== Acute degron-mediated METTL9 depletion in mouse neural stem cells differentiated from embryonic stem cells ==

METTL9 is a Golgi-associated enzyme that methylates histidine residues in proteins. Embryonic stem cells carrying degron-tagged endogenous Mettl9 were differentiated towards neural stem cells and treated for 48 hours, at the onset of neural commitment, with dTAGV-1, a small molecule that directs the tagged protein to proteasomal degradation, or with DMSO vehicle.

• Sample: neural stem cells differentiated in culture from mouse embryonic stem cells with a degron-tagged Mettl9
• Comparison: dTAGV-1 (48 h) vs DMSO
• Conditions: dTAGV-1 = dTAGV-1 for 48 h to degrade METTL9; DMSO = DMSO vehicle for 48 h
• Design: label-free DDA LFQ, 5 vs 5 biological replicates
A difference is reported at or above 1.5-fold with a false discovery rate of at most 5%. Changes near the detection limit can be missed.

Of 3405 proteins tested, 6 were higher and 1 lower in “dTAGV-1” than in “DMSO”.

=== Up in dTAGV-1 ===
• Lcmt1 Leucine carboxyl methyltransferase 1 [A0A0U1RNF2]	2.1x
• Capns1 Calpain small subunit 1 [O88456]	1.8x
• Vhl von Hippel-Lindau disease tumor suppressor [P40338]	1.7x
• Col3a1 Collagen alpha-1(III) chain [P08121]	1.6x
• Cpd Carboxypeptidase D [O89001]	1.5x

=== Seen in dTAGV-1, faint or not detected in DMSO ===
• Oxa1l Mitochondrial inner membrane protein OXA1L [Q8BGA9]	4/5 replicates

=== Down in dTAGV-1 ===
• Pam16 Mitochondrial import inner membrane translocase subunit TIM16 [Q9CQV1]	1.5x

Very few proteins shift after two days of depletion, among them carboxypeptidase D, a protein of the secretory pathway. Degradation of the tagged protein is rapid but incomplete, so this reflects partial and short-term loss of METTL9.